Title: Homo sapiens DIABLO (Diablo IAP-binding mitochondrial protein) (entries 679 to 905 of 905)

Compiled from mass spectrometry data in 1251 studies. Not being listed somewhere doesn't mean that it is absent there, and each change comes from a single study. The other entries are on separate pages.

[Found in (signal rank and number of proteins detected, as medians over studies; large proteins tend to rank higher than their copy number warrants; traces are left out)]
- regulatory T cells; rank 2100 of 3100 (1 study)
- MEL202 R625G-DEG cells; rank 3300 of 7900 (1 study)
- HFFF-TERT fibroblasts (Homo sapiens with Human betaherpesvirus 5); rank 3100 of 7000 (2 studies, 3000 to 3300)
- THP-1 cells (Homo sapiens with Semliki Forest virus); rank 2600 of 4900 (1 study)
- BT-549 cells; rank 3200 of 7200 (2 studies, 2600 to 3800)
- U1 cells (Homo sapiens with Human immunodeficiency virus 1); rank 3000 of 6400 (1 study)
- LM3 cells; rank 2800 of 5300 (1 study)
- 1BR3-hTERT cells; rank 3300 of 7400 (1 study)
- pleura; rank 2800 of 5500 (1 study)
- subcutaneous adipose tissue; rank 2600 of 4800 (2 studies, 2600 to 2700)
- parietal cortex; rank 2300 of 3700 (1 study)
- white matter; rank 2300 of 3600 (3 studies, 1100 to 2500)
- midbrain organoids; rank 2600 of 4400 (2 studies, 1200 to 3900)
- embryoid bodies; rank 3300 of 7200 (1 study)
- KM12L4a cells; rank 2900 of 5600 (1 study)
- OMM2.3 cells; rank 2300 of 3300 (1 study)
- H9 embryonic stem cells; rank 2700 of 4600 (1 study)
- blood neutrophils; rank 2500 of 4000 (7 studies, 1300 to 2900)
- mammary epithelial and breast cancer cell lines; rank 2600 of 4300 (1 study)
- urothelial tumoroids; rank 2500 of 3800 (1 study)
- ovarian carcinoma; rank 2700 of 4400 (1 study)
- fibroblasts (Homo sapiens with Murine respirovirus); rank 3500 of 7300 (1 study)
- cancer-associated fibroblasts; rank 3300 of 6700 (2 studies, 3000 to 3600)
- mammary xenograft tumor (Homo sapiens with Mus musculus); rank 3700 of 8100 (1 study)
- MRC-5 cells; rank 3100 of 5900 (1 study)
- diffuse intrinsic pontine glioma cells; rank 2500 of 3800 (1 study)
- SNU-C5 cells (Homo sapiens with Escherichia coli); rank 3900 of 9100 (1 study)
- meibomian gland carcinoma cells; rank 2500 of 3800 (1 study)
- MRC-5 cells (Homo sapiens with Simian adenovirus Y25 with Severe acute respiratory syndrome coronavirus 2); rank 3200 of 5900 (1 study)
- SK-MEL-239 cells; rank 2800 of 4700 (1 study)
- giant cell tumor of bone cells; rank 3500 of 7000 (1 study)
- SNU-C5 cells; rank 3700 of 8000 (1 study)
- SK-MEL-147 cells; rank 3700 of 8000 (1 study)
- SKM-1 cells; rank 3300 of 6000 (1 study)
- mesangial cells; rank 3500 of 6800 (1 study)
- osteosarcoma cells; rank 3600 of 7100 (1 study)
- metastatic pancreatic ductal adenocarcinoma tumor; rank 3600 of 7000 (1 study)
- BLM cells; rank 3800 of 7700 (1 study)
- cultured breast cell line; rank 3600 of 6900 (1 study)
- NCI-H660 cells; rank 4300 of 9500 (1 study)
- tumor; rank 3500 of 6200 (1 study)
- GP2d cells; rank 3500 of 6200 (1 study)
- A549 cells (Homo sapiens with Simian adenovirus Y25 with Severe acute respiratory syndrome coronavirus 2); rank 3500 of 6400 (1 study)
- osteoblasts; rank 3800 of 7100 (1 study)
- hESC-derived organoids; rank 4000 of 7200 (1 study)
- OCI-Ly1 cells; rank 4200 of 7900 (1 study)
- TEX cells; rank 3900 of 6800 (1 study)
- HFFF-TERT fibroblasts; rank 4000 of 6900 (2 studies, 3600 to 4300)
- RC-K8 cells; rank 4300 of 7800 (1 study)
- HFFF-TERT fibroblasts (Homo sapiens with Vaccinia virus); rank 4100 of 6900 (2 studies, 3800 to 4400)
- hippocampal graft (Homo sapiens with Mus musculus); rank 4300 of 7600 (1 study)
- TIG-3 cells; rank 4000 of 6700 (1 study)
- HFFF-TERT fibroblasts (Homo sapiens with human cytomegalovirus); rank 3900 of 5800 (1 study)
- NCI-H1975 cells; rank 4900 of 7900 (1 study)
- D283 Med cells; rank 5300 of 9600 (1 study)
- THP-1 macrophages (Homo sapiens with Vaccinia virus); rank 4700 of 7200 (1 study)

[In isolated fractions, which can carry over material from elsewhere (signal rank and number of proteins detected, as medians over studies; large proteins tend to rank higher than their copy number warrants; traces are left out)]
- NGP cells, plasma membrane; rank 66 of 5500 (1 study)
- MDA-MB-231 cells, membranes; rank 100 of 4300 (1 study)
- Jurkat cells, SMA-resistant membranes; rank 69 of 1500 (1 study)
- NCI-H358 cells in decellularized lung scaffold, extracellular matrix extract (Homo sapiens with Rattus norvegicus); rank 190 of 3000 (1 study)
- U2OS cells, mitochondrial membranes; rank 240 of 3600 (1 study)
- HEK293T cells, mitochondria; rank 270 of 2800 (3 studies, 170 to 640)
- HAP1 cells, mitochondria; rank 290 of 2700 (1 study)
- colorectal cancer organoids, culture medium; rank 340 of 3700 (1 study)
- Kelly cells, plasma membrane; rank 320 of 3400 (1 study)
- SH-SY5Y cells, mitochondria; rank 310 of 3000 (1 study)
- retina, lysis buffer extract; rank 390 of 4400 (1 study)
- HEK293 cells, mitochondria; rank 520 of 5200 (4 studies, 290 to 740)
- IMR-5 cells, plasma membrane; rank 560 of 4500 (1 study)
- BLaER1 cells, chromatin; rank 580 of 4800 (1 study)
- retina, RIPA buffer extract; rank 560 of 4600 (1 study)
- hippocampus, RIPA buffer extract; rank 540 of 4200 (1 study)
- glioblastoma cells, mitochondria-associated membranes; rank 770 of 7500 (1 study)
- SHEP21N cells, membranes; rank 530 of 3200 (1 study)
- SH-SY5Y cells, plasma membrane; rank 650 of 4600 (1 study)
- HEK293 cells, nucleoplasm; rank 630 of 4000 (1 study)
- U2OS cells, mitochondria; rank 500 of 2100 (1 study)
- induced pluripotent stem cells, mitochondria-enriched membranes; rank 640 of 3300 (1 study)
- neuroblastoma xenograft, plasma membrane; rank 730 of 4300 (1 study)
- NLF cells, plasma membrane; rank 730 of 4300 (1 study)
- HCT116 cells, nucleus; rank 770 of 4700 (1 study)
- iPSC-derived astrocytes, culture medium; rank 640 of 3100 (1 study)
- IMR-90 cells, soluble fraction; rank 1100 of 7100 (1 study)
- P493-6 cells, membranes; rank 680 of 2700 (1 study)
- apoptotic bodies, extracellular vesicles; rank 620 of 2200 (1 study)
- umbilical vein endothelial cells, mitochondria (Homo sapiens with Acinetobacter baumannii); rank 680 of 2600 (1 study)
- HEK293T cells, lysosomes; rank 720 of 2700 (1 study)
- NB-EBC1 cells, plasma membrane; rank 1000 of 5000 (1 study)
- U2OS cells, mitochondria-enriched membranes; rank 910 of 3900 (1 study)
- engineered vascular tissue, soluble extract; rank 1400 of 8100 (1 study)
- HEK293 cells, soluble fraction; rank 1000 of 4300 (1 study)
- A549 cells, early endosomes (Homo sapiens with Influenza A virus); rank 1400 of 7400 (1 study)
- liver, low-speed pellet; rank 990 of 3600 (1 study)
- pancreatic cancer cell lines, cell surface; rank 1000 of 3600 (1 study)
- PC-3 cells, membranes; rank 1200 of 4600 (1 study)
- SW480 cells, culture medium; rank 1300 of 5100 (1 study)
- LS1034 cells, culture medium; rank 1400 of 5700 (1 study)
- spinal cord, synaptoneurosomes; rank 1500 of 5500 (1 study)
- NBL-S cells, plasma membrane; rank 1400 of 4800 (1 study)
- A549 cells, late endosomes (Homo sapiens with Influenza A virus); rank 2000 of 7200 (1 study)

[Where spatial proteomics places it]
- mitochondrion; U2OS cells, Flp-In 293 cells, MRC-5 cells, fibroblasts, HFFF2 cells, liver, HEK293 cells, SGBS adipocytes, THP-1 cells, iPSC-CMs, A549 cells

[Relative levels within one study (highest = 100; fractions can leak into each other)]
- SUM185PE cells 100, HCC1599 cells 68, MDA-MB-453 cells 66, MDA-MB-231 cells 63, down to HCC2157 cells 48
- ML-2 cells 100, HEL92.1.7 cells 96, SIG-M5 cells 88, MM1 cells 84, down to SKM-1 cells 38
- G-361 cells 100, SK-MEL-3 cells 99, A375 cells 87, RPMI-7951 cells 76, down to SK-MEL-1 cells 49
- SK-N-AS cells 100, Jurkat cells 61, HEK293T cells 49, CAL-33 cells 19
- HepG2 cells 100, PLC/PRF/5 cells 94, Huh7 cells 91, SNU-182 cells 90, down to HuH-1 cells 24
- MCF7 cells 100, K562 cells 97, NCI-H2030 cells 72, SK-MEL-147 cells 68, down to NCI-H1975 cells 37
- AsPC-1 cells 100, SW1990 cells 77, HPAC cells 40, Panc 10.05 cells 28, down to MIA PaCa-2 cells 13
- HepG2 cells 100, PLC/PRF/5 cells 94, Huh7 cells 91, SNU-182 cells 90, down to HuH-1 cells 25
- KURAMOCHI cells 100, SK-OV-3 cells 70, IGROV1 cells 69, NIH:OVCAR-3 cells 68, down to ES-2 cells 44
- fractions of neural stem cells: cytosol 100, whole 91, nucleus 27
- MCF10A cells 100, MDA-MB-231 cells 78, BT-549 cells 13
- fractions of MDA-MB-231 cells: motile vesicles 100, blebbisomes 55, large extracellular vesicles 22, small extracellular vesicles 6

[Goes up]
- 6 Gy irradiation (48 h) vs untreated, in PBRM1 knockout cells — human 1BR3-hTERT immortalized fibroblasts — 1.3x (n=2)
- adrenocortical tumour vs normal adrenal tissue — adrenal gland tissue from children — 1.6x (n=32)
- TWS119 (7 µmol/L) vs DMSO — chronically stimulated human primary CD8+ T cells expanded in culture — 1.5x (n=3)
- conversion into adipocyte-like cells vs non-converted fibroblasts — normal human dermal fibroblasts cultured in vitro — 1.8x (n=6)
- 120 days of differentiation vs undifferentiated stem cells — human neocortex-derived neuroepithelial stem cell cultures — 2.1x (n=2)
- rosiglitazone vs solvent control — adipocytes differentiated in culture from stromal vascular fraction cells of human subcutaneous adipose tissue — 1.9x (n=7)
- 5 µM DDI199 (48 h) vs untreated — patient-derived GNS166 glioma stem cells — 2.1x (n=3)
- 5 µM FRB44 vs untreated — patient-derived GNS166 glioma stem cells cultured as adherent neural stem cell cultures — 2x (n=4)
- 5 µM FRB56 vs untreated — patient-derived GNS166 glioma stem cells cultured as adherent neural stem cell cultures — 2.1x (n=4)
- gefitinib-resistant HCC827/GR vs parental HCC827 — human HCC827 lung adenocarcinoma cells — 1.7x (n=3)
- MRPS31 knockout vs wild type — human HEK293 cells — 1.5x (n=4)
- hypoxia (1% O2, 1 week) vs normoxia (21% O2) — human HEK293 wild-type cells — 1.5x (n=3)
- CerS6-Flag transfection vs empty vector — human HEK293T cells — 1.6x (n=4)
- chronic heat stress 39 °C for 1 day vs 37 °C, Hsp90α knockout — human HEK293T cells — 1.5x (n=3)
- day 12 of HC3X differentiation vs day 0 undifferentiated — human induced pluripotent stem cells undergoing hepatogenic differentiation — 2x (n=4)
- day 20 of HC3X differentiation vs day 0 undifferentiated — human induced pluripotent stem cells undergoing hepatogenic differentiation — 2.8x (n=4)
- narciclasine (24 h) vs DMSO — human HMC3 microglial cells — 1.9x (n=3)
- Torin2 (24 h) vs DMSO — human HMC3 microglial cells — 1.7x (n=3)
- 25 µM mitragynine (24 h) vs DMSO vehicle — human HT-29 colorectal adenocarcinoma cells — 1.6x (n=5)
- Inflachromene (5 days) vs untreated — proliferative early-passage human IMR90 lung fibroblasts — 1.9x (n=3)
- induced hepatocytes vs iPSCs, both control — induced hepatocytes differentiated from human iPSCs in culture vs human induced pluripotent stem cells — 1.9x (n=5)
- day 4 vs day 0 of neuronal differentiation — H9 human embryonic stem cells differentiating into induced neurons by NGN2 induction — 1.3x (n=2)
- day 6 vs day 0 of neuronal differentiation — H9 human embryonic stem cells differentiating into induced neurons by NGN2 induction — 1.8x (n=2)
- day 8 vs day 0 of neuronal differentiation — H9 human embryonic stem cells differentiating into induced neurons by NGN2 induction — 1.7x (n=2)
- day 10 vs day 0 of neuronal differentiation — H9 human embryonic stem cells differentiating into induced neurons by NGN2 induction — 1.7x (n=2)
- day 12 vs day 0 of neuronal differentiation — H9 human embryonic stem cells differentiating into induced neurons by NGN2 induction — 1.5x (n=2)
- 9 days of differentiation vs undifferentiated iPSCs — human iPSC-derived NGN2-induced glial-free excitatory neurons (igNeurons) differentiated from iPSCs — 1.6x (n=3)
- day 40 neurons vs undifferentiated iPSCs — human iPSC-derived NGN2-induced glial-free excitatory neurons (igNeurons) differentiated from iPSCs — 1.9x (n=3)
- day 60 vs day 5 of maturation, cTnC D65A mutant — human iPSC-derived cardiomyocytes — 7.3x (n=3)
- day 10 of neuronal differentiation vs undifferentiated iPSCs — human KOLF2.1J iPSCs differentiated into neurons in culture — 1.6x (n=5)
- day 14 of neuronal differentiation vs undifferentiated iPSCs — human KOLF2.1J iPSCs differentiated into neurons in culture — 2x (n=5)
- day 5 vs day 0 of doxycycline-induced NGN3 differentiation — human NGN3-inducible iPSC-derived neurons (NGN3m line) differentiated in culture — 1.9x (n=3)
- day 5 vs day 3 of doxycycline-induced NGN3 differentiation — human NGN3-inducible iPSC-derived neurons (NGN3m line) differentiated in culture — 1.5x (n=3)
- day 4 of differentiation vs day 0 iPSCs — human Ff-I01 iPSCs differentiated into hepatocyte-like cells in 2D culture — 1.6x (n=2)
- day 7 of differentiation vs day 0 iPSCs — human Ff-I01 iPSCs differentiated into hepatocyte-like cells in 2D culture — 2.5x (n=3)
- day 9 of differentiation vs day 0 iPSCs — human Ff-I01 iPSCs differentiated into hepatocyte-like cells in 2D culture — 1.6x (n=3)
- day 11 of differentiation vs day 0 iPSCs — human Ff-I01 iPSCs differentiated into hepatocyte-like cells in 2D culture — 1.6x (n=3); this study has 3 more such comparisons
- differentiation day 1 (24 h) vs proliferating myoblasts (day -1) — immortalized human KM155C25 skeletal muscle satellite cells — 1.4x (n=3)
- differentiation day 2 (48 h) vs proliferating myoblasts (day -1) — immortalized human KM155C25 skeletal muscle satellite cells — 1.5x (n=3)
- differentiation day 3 (72 h) vs proliferating myoblasts (day -1) — immortalized human KM155C25 skeletal muscle satellite cells — 1.7x (n=3)
- differentiation day 4 (96 h) vs proliferating myoblasts (day -1) — immortalized human KM155C25 skeletal muscle satellite cells — 1.8x (n=3)
- acinar cell carcinoma vs normal — formalin-fixed paraffin-embedded pancreas tissue from people — 5x (n=9)
- pancreatoblastoma vs normal — formalin-fixed paraffin-embedded pancreas tissue from people — 3.7x (n=9)
- retinoic acid (7 days) vs vehicle — human SH-SY5Y neuroblastoma cells — 5.1x (n=3)
- retinoic acid in 10% FBS for 6 days vs undifferentiated — human SH-SY5Y neuroblastoma cells — 1.5x (n=3)
- differentiation for 10 days vs undifferentiated, wild type — human SH-SY5Y neuroblastoma cells — 2.4x (n=3)
- abrocitinib 4 weeks vs before treatment, lesional skin — skin tape strips from adults with moderate-to-severe atopic dermatitis, abrocitinib arm — 1.8x (n=11)
- MZ1-resistant vs parental — human SUM159 breast cancer cells — 1.7x (n=4)
- oxaliplatin vs untreated, both with OGT knockdown — human SW620 colorectal cancer cells — 2.2x (n=3)
- Sertoli cell only syndrome vs obstructive azoospermia with normal spermatogenesis — formalin-fixed paraffin-embedded testis biopsies from men with azoospermia — 2.3x (n=9)
- PMA-differentiated M0 macrophages vs undifferentiated THP-1 monocytes — PMA-differentiated human THP-1 macrophages vs human THP-1 cells — 1.8x (n=3)
- etoposide-resistant WERI-ETOR vs parental WERI-RB1 — human WERI-RB1 retinoblastoma cells — 1.6x (n=5)

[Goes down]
- ITM2B knockdown vs control — migrasomes purified from human 786-O renal carcinoma cells — 1.7x (n=3)
- EBV infection (4 days) vs uninfected — primary B cells isolated from human peripheral blood and cultured — 1.7x (n=3)
- EBV infection (7 days) vs uninfected — primary B cells isolated from human peripheral blood and cultured — 1.7x (n=3)
- EBV infection (14 days) vs uninfected — primary B cells isolated from human peripheral blood and cultured — 1.6x (n=3)
- EBV infection (28 days) vs uninfected — primary B cells isolated from human peripheral blood and cultured — 1.7x (n=3)
- BT-549 triple-negative breast cancer cells vs non-tumorigenic MCF-10A cells — human BT-549 breast cancer cells vs human MCF-10A breast epithelial cells — 6.2x (n=9)
- RS-35d (20 µM, 24 h) vs DMSO vehicle — human BxPC-3 pancreatic ductal adenocarcinoma cells — 5.1x (n=3)
- Q-VD-OPh vs DMSO vehicle — normal human epidermal keratinocytes cultured from neonatal foreskin — quantified only in DMSO vehicle (n=3)
- day 11 vs day 7 of culture — human hematopoietic stem cells cultured ex vivo — 1.7x (n=4)
- HNF4A DNA-binding domain deletion vs wild type, at day 16 — immature hepatocytes (day 16 of differentiation) derived from human embryonic stem cells — 1.7x (n=4)
- MERS-CoV infection (24 h) vs mock — human Huh7 hepatoma cells — 1.5x (n=3)
- day 7 vs day 0 of differentiation — human imBMEP-A immortalized bone marrow erythroid progenitor cells — 1.8x (n=8)
- MYLIP knockdown vs non-targeting control — lysosomes isolated by Lyso-IP from human K562 CRISPRi cells (total lysosomal extract) — 1.3x (n=3)
- LIN28A shRNA knockdown vs scrambled shRNA — human imatinib-resistant ImR K562 cells transduced with shRNA — 1.4x (n=3)
- severe alcohol-related hepatitis vs healthy liver — RIPA-insoluble protein fraction of human liver tissue — 2.2x (n=11)
- fibrotic honeycomb airways vs non-fibrotic control airways — airway cells laser-microdissected from human lung tissue sections — 1.7x (n=6)
- ONECUT2 induction with doxycycline vs uninduced — human NCI-H510 small cell lung cancer cells with doxycycline-inducible ONECUT2 — 1.5x (n=4)
- day 8 vs day 0 of neuronal induction, 3D culture — human ReNcell neural stem cells differentiated into neurons — 1.3x (n=2)
- day 18 vs day 0 of neuronal induction, 3D culture — human ReNcell neural stem cells differentiated into neurons — 2x (n=2)
- Semliki Forest virus infection vs mock — human THP-1 cells — 2.4x (n=4)
- 2-bromopalmitate vs DMSO vehicle — PMA-differentiated human THP-1 macrophages stimulated with LPS and IFNγ for 3 h — 1.9x (n=3)

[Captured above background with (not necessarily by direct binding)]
- FLAG-AK2 pull-down vs empty vector pull-down, both SDA crosslinked in cells — anti-FLAG pull-downs from human 293 cells transfected with FLAG-AK2 vs anti-FLAG pull-downs from human 293 cells transfected with empty vector — 6.3x (n=3)
- RP11-433J24.5 microprotein pull-down vs FLAG control — anti-FLAG pull-downs from human cells expressing FLAG-tagged constructs — quantified only in RP11-433J24.5 bait (n=3)
- COA7-Flag pull-down vs wild-type control pull-down, galactose medium — anti-FLAG pull-downs from DSP cross-linked human cultured cells — quantified only in COA7-Flag galactose (n=3)
- PHB2-BirA*-Flag pull-down vs BirA*-Flag alone — streptavidin pull-downs from human cultured cells expressing BirA*-Flag fusions — 220x (n=3)
- UXT BioID vs EGFP BioID, with FBS — streptavidin pull-downs of BioID-labelled proteins from human Flp-In T-REx 293 cells — 2.4x (n=3)
- UXT BioID vs EGFP BioID, starvation — streptavidin pull-downs of BioID-labelled proteins from human Flp-In T-REx 293 cells — 2.9x (n=3)
- ubiquitin bait vs empty beads — affinity enrichments from human HEK293 cell extracts — quantified only in Ub (n=3)
- pS65-ubiquitin bait vs empty beads — affinity enrichments from human HEK293 cell extracts — quantified only in pUb (n=3)
- non-hydrolyzable pS65-ubiquitin bait vs empty beads — affinity enrichments from human HEK293 cell extracts — quantified only in nh-pUb (n=3)
- COX4-FLAG pull-down vs untagged control — anti-FLAG pull-downs from human HEK293 cells — 2.6x (n=3)
- APEX2-ULK1 vs APEX2 alone, both with FIP200 siRNA — APEX2 proximity-labelling streptavidin pull-downs from human HEK293 Flp-In T-REx cells — 2.6x (n=3)
- HA-miniTurboID-DPP9 S730A pull-down vs cells without bait, both with thapsigargin — streptavidin pull-downs of biotinylated proteins from human HEK293 DPP9 knockout Flp-In T-REx cells — 5.9x (n=2)
- hydroxylamine-treated (S-palmitoylated protein enrichment) vs no hydroxylamine control — acyl-biotin exchange streptavidin pull-downs from human HEK293 cells — quantified only in hydroxylamine (n=4)
- anti-SSBP1 antibody vs control IgG — antibody-guided proximity-labeling pull-downs from human HEK293T cells — 13x (n=3)
- anti-TOMM20 antibody vs control IgG — antibody-guided proximity-labeling pull-downs from human HEK293T cells — 22x (n=3)
- ubiquitin pull-down vs empty beads — Strep-Tactin pull-downs from human HEK293T cell lysate — 59x (n=3)
- Strep-tagged ubiquitin pull-down vs empty beads — Strep-Tactin pull-downs from human HEK293T whole cell extract — 98x (n=3)
- GPER1-APEX2 proximity labelling vs APEX2-NES control — streptavidin pull-downs of biotinylated proteins from human HEK293T cells transiently expressing APEX2 fusion proteins — 3.4x (n=3)
- GPER1-APEX2 with estradiol vs APEX2-NES control — streptavidin pull-downs of biotinylated proteins from human HEK293T cells transiently expressing APEX2 fusion proteins — 2.5x (n=3)
- AFG3L2-His pull-down vs cells without His-tagged bait — anti-His pull-downs from human HEK293T Flp-In T-REx cells after DSP cross-linking and digitonin lysis — 10x (n=4)
- AFG3L2 E408Q-His pull-down vs cells without His-tagged bait — anti-His pull-downs from human HEK293T Flp-In T-REx cells after DSP cross-linking and digitonin lysis — 14x (n=4)
- TLR7 probe vs IgG control — streptavidin pull-downs of cell-surface proximity-labelled human MEL562 melanoma cells — quantified only in TLR7 probe (n=3)
- biotinylated TNF pulldown vs unlabeled TNF control — TNF receptor complexes pulled down with TNF from human melanoma cells — 6.1x (n=3)
- OP-1 probe (10 µM) vs null probe (20 µM) — biotin-azide Neutravidin pull-downs of photo-crosslinked probe-labelled proteins from human SJSA-1 cells — quantified only in OP-1 probe (n=4)

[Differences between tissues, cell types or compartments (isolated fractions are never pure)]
- late vs early endosomes, infected without amphotericin B — Homo sapiens A549 cells — 1.6x lower (n=3)
- density fraction 7 (mitochondria-enriched EVs) vs fraction 4 (endo-lysosomal-enriched EVs) — extracellular vesicles isolated by density gradient from postmortem brain tissue of individuals with Alzheimer's disease — 3x higher (n=8)
- immune-enriched vs tumor-enriched cellular neighborhood — archival FFPE triple-negative breast cancer tissue, laser-microdissected cellular neighborhoods — 1.8x lower (n=4)
- membrane/organelle fraction vs cytosol, resting cells — Homo sapiens CD4+ T cells — 3.3x higher (n=3)
- nucleus vs cytoplasm in mock-infected cells — Homo sapiens cultured cells — 4.9x lower (n=4)
- HepG2 cells vs PH5CH hepatocytes — Homo sapiens — 1.5x higher (n=3)
- KURAMOCHI vs OVSAHO cells — Homo sapiens — 1.9x higher (n=6)
- KURAMOCHI vs CAOV3 cells — Homo sapiens — 1.6x higher (n=6)
- MoVes vs small EVs — extracellular vesicles from human MDA-MB-231 breast cancer cells — 17x higher (n=3)
- nucleus vs whole cell input — human neural stem cells — 3.3x lower (n=4)
- nucleus vs cytosol — human neural stem cells — 3.7x lower (n=4)
- hSYN1::dTomato+ neurons vs SOX2::EGFP+ progenitors at day 60 — Homo sapiens — 1.3x higher (n=3)
- islets vs exocrine tissue, non-pregnant — Homo sapiens — 1.9x higher (n=6)
- PC3 vs 22RV1 cells, both vehicle controls in full medium — Homo sapiens — 1.7x lower (n=2)
- SCC-25 cells vs HSC-6 cells — Homo sapiens — 3.6x lower (n=3)
- type II vs type I fibers, before training — Homo sapiens skeletal muscle — 1.5x lower (n=12)
- fast-twitch vs slow-twitch fibers, before training — Homo sapiens skeletal muscle fibers — 1.8x lower (n=5)